**ef1a – Elongation factor 1-alpha in Salmo salar**

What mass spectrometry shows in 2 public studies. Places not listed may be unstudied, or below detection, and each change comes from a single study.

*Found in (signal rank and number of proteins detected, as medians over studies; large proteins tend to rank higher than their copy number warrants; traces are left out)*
• pituitary gland  no. 16 of 9400 (1 study)
• telencephalon  no. 34 of 9700 (1 study)
• medulla oblongata  no. 48 of 9100 (1 study)
• optic tectum  no. 56 of 9400 (1 study)
• cerebellum  no. 60 of 9300 (1 study)
• blood serum  no. 270 of 440 (1 study)